Os10g0492900 Alpha-galactosidase in Oryza sativa

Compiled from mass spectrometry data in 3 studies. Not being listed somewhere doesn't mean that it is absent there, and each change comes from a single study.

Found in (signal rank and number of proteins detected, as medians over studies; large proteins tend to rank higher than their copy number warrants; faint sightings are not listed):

- seedling — rank 1300 of 4200 (1 study)
- shoot (Oryza sativa with Rhizoctonia solani) — rank 2900 of 4300 (1 study)
- shoot — rank 3000 of 4300 (1 study)
- leaf — rank 3800 of 6200 (1 study)